LOC107912931 (Glutathione S-transferase), Gossypium hirsutum [A0A1U8K2Q9]

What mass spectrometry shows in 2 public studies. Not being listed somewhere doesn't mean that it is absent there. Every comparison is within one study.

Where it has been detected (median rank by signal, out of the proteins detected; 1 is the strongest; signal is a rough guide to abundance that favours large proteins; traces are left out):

• mature pollen: rank 440 of 4400 (1 study)
• pollen, binucleate microspore stage: rank 640 of 4500 (1 study)
• anther: rank 790 of 3100 (1 study)
• pollen: rank 440 of 810 (1 study)
• leaf: rank 1200 of 3000 (1 study)
• pollen, uninucleate microspore stage: rank 2400 of 4400 (1 study)
• pollen, tetrad stage: rank 2800 of 4400 (1 study)